## Tc00.1047053505807.180 (2-hydroxy-3-oxopropionate reductase, putative) in Trypanosoma cruzi

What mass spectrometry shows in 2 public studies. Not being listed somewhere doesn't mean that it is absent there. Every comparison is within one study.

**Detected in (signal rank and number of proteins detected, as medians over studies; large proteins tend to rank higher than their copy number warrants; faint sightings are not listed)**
- epimastigotes — rank 430 of 7500 (1 study)
- trypomastigotes — rank 430 of 3400 (1 study)
- amastigotes — rank 570 of 4700 (1 study)
- cultured cells — rank 400 of 1900 (1 study)
- cultured cells — rank 410 of 1900 (1 study)